== Drosophila melanogaster Imp IGF-II mRNA-binding protein, isoform L ==

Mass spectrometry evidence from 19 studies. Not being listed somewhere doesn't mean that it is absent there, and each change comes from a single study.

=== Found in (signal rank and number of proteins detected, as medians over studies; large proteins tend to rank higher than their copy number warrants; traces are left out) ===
- testis	#780 of 5700 (1 study)
- S2 cells	#460 of 1400 (1 study)
- S2 cells (Drosophila melanogaster with Cricket paralysis virus)	#490 of 1400 (1 study)
- S2R+ cells	#940 of 4200 (1 study)
- embryo	#690 of 1600 (1 study)
- midgut	#660 of 1400 (3 studies, 460 to 690)
- head	#1300 of 5300 (3 studies, 1100 to 1600)
- whole body	#1300 of 4900 (2 studies, 1100 to 1600)
- male accessory gland	#860 of 1500 (1 study)
- prepupa	#1900 of 6900 (1 study)
- larva	#1800 of 5100 (2 studies, 1700 to 1900)

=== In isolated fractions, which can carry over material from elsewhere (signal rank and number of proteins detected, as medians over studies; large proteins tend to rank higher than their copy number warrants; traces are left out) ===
- Kc167 cells, nucleus	#210 of 3600 (1 study)
- embryo, nucleus	#320 of 3600 (1 study)
- S2 cells, lipid droplets	#510 of 4100 (1 study)
- L2-4 cells, final pellet	#510 of 3300 (1 study)
- L2-4 cells, chromatin	#630 of 3400 (1 study)
- L2-4 cells, membranes	#690 of 3900 (1 study)
- L2-4 cells, cytoplasm	#650 of 3300 (1 study)
- L2-4 cells, soluble nuclear extract	#910 of 3800 (1 study)

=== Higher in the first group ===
- Drosophila S2R+ cells | Fl(2)d knockdown vs lacZ control knockdown | 1.5× (n=4)

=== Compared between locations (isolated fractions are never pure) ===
- Drosophila melanogaster | jump muscle vs flight muscle | 1.8× lower (n=2)